== Succinate-semialdehyde dehydrogenase (UGA2) in Candida albicans ==

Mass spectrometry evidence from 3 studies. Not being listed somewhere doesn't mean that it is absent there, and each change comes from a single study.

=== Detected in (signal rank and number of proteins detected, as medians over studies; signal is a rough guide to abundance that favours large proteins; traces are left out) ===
• cultured cells | #1600 of 3300 (1 study)
• bone marrow-derived macrophages (Mus musculus with Candida albicans) | #6300 of 9300 (1 study)

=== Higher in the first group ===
• Candida albicans cells | gid5 deletion vs wild type | 1.8x (n=3)
• Candida albicans cells | gid4 deletion vs wild type, 15 min copper stress | 1.6x (n=3)
• Candida albicans cells | gid4 deletion vs wild type, 60 min copper stress | 1.8x (n=2)